# Small monomeric GTPase (RALA) in Bos taurus

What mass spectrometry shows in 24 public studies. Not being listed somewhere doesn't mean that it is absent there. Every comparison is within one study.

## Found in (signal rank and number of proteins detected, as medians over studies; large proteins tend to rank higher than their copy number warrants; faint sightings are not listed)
- milk (Bos mutus with Bos taurus)	no. 160 of 410 (1 study)
- milk	no. 220 of 410 (1 study)
- myoblasts	no. 880 of 4800 (1 study)
- cerebral cortex	no. 470 of 1200 (1 study)
- milk somatic cells	no. 580 of 1500 (1 study)
- granulosa cells	no. 950 of 4100 (1 study)
- sperm	no. 670 of 1700 (3 studies, 500 to 790)
- yogurt (microbial community with Bos taurus)	no. 400 of 580 (1 study)
- arcuate nucleus	no. 1200 of 4300 (1 study)
- embryo	no. 820 of 1700 (1 study)
- 8-12 cell embryo	no. 790 of 1600 (1 study)
- anterior pituitary	no. 1300 of 3800 (1 study)
- cumulus cells	no. 980 of 2100 (1 study)
- MDBK cells	no. 1200 of 3100 (1 study)
- 4-6 cell embryo	no. 870 of 1600 (1 study)
- MDBK cells (Bos taurus with Caprine alphaherpesvirus 1)	no. 1200 of 3100 (1 study)
- blastocyst	no. 1200 of 2200 (2 studies, 1200 to 1300)
- kidney	no. 2000 of 5200 (1 study)
- testis	no. 1900 of 4400 (1 study)
- submandibular gland	no. 2000 of 3100 (1 study)
- rumen epithelium	no. 2100 of 3000 (1 study)

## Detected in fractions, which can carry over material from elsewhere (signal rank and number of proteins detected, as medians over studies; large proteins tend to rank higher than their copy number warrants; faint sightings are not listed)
- uterine fluid, extracellular vesicles	no. 120 of 2100 (1 study)
- rod outer segments, membranes	no. 160 of 2900 (1 study)
- seminal plasma, extracellular vesicles	no. 140 of 1800 (1 study)
- heart, mitochondria	no. 340 of 3500 (1 study)
- lens cortex, insoluble fraction	no. 260 of 1200 (1 study)

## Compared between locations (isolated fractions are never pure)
- outer cortex region 1 vs outer cortex region 2, in insoluble fraction of lens cortex fiber cells from bovine lenses: 2.7x lower (n=4)